Title: PC 15:0_22:5

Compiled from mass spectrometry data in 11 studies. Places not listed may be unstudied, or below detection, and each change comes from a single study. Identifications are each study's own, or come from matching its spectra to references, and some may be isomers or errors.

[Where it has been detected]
• skeletal muscle (Danio rerio) | 1 study
• dedifferentiated liposarcoma cells (Homo sapiens) | 1 study
• superior frontal grey matter (Homo sapiens) | 1 study
• superior frontal white matter (Homo sapiens) | 1 study
• superior parietal grey matter (Homo sapiens) | 1 study
• superior parietal white matter (Homo sapiens) | 1 study
• MCF-7 cells (Homo sapiens) | 1 study
• A549 cells (Homo sapiens) | 1 study
• blood plasma (Homo sapiens) | 1 study
• skeletal muscle (Mus musculus) | 1 study
• blood serum (Mus musculus) | 1 study
• bone marrow-derived macrophages (Mus musculus) | 1 study
• CD8+ T cells (Mus musculus) | 1 study
• white adipose tissue (Myotis lucifugus) | 1 study